## Cavia porcellus CRKL (Uncharacterized protein)

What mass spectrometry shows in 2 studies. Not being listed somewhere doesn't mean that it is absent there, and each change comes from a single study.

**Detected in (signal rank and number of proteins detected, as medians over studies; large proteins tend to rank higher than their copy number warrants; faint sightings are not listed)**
  sclera	rank 1600 of 6100 (1 study)
  choroid	rank 2300 of 6700 (1 study)
  retina	rank 3300 of 6600 (1 study)

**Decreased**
  left ventricle free wall of guinea pig hearts; aortic constriction plus isoproterenol heart failure vs sham control: 1.3-fold (n=4)